**Danio rerio dimt1l, rRNA adenine N(6)-methyltransferase**

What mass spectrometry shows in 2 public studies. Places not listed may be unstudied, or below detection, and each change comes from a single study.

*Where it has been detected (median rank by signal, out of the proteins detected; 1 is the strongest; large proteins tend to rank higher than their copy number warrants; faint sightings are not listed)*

PAC2 cells: no. 2900 of 6400 (1 study)
larval trunk: no. 4000 of 6800 (1 study)

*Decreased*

day 14 (stationary phase) vs day 8 (exponential phase) — zebrafish PAC2 embryonic cell line cultured cells — 4.6-fold (n=4)
day 28 (late stationary phase) vs day 4 (early exponential phase) — zebrafish PAC2 embryonic cell line cultured cells — 2.8-fold (n=3)
day 18 (early stationary phase) vs day 7 (mid-exponential phase) — zebrafish PAC2 embryonic cell line cultured cells — 2.9-fold (n=3)